**Bos taurus POLR2E (DNA-directed RNA polymerases I, II, and III subunit RPABC1) [Q2T9T3]**

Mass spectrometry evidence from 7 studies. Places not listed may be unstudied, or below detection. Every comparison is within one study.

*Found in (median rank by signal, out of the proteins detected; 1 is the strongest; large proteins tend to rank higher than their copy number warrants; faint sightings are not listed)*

- MDBK cells: #970 of 3100 (1 study)
- MDBK cells (Bos taurus with Caprine alphaherpesvirus 1): #980 of 3100 (1 study)
- endometrial epithelial cells: #1200 of 1700 (1 study)
- myoblasts: #2100 of 4800 (1 study)
- anterior pituitary: #2100 of 3800 (1 study)
- granulosa cells: #2300 of 4100 (1 study)
- testis: #2800 of 4400 (1 study)

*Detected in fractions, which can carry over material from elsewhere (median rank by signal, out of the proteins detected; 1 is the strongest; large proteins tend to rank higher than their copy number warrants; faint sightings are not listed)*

- endometrium, decellularized extracellular matrix: #310 of 1900 (1 study)
- ovarian medulla, decellularized extracellular matrix: #650 of 2200 (1 study)
- oviduct, decellularized extracellular matrix: #720 of 2500 (1 study)

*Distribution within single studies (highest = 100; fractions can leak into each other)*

- endometrium decellularized extracellular matrix 100, ovarian medulla decellularized extracellular matrix 44, ovarian cortex decellularized extracellular matrix 42, oviduct decellularized extracellular matrix 42

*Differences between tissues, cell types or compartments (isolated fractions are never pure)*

- endometrium vs oviduct, in Bos taurus decellularized extracellular matrix: 2.4x higher (n=10)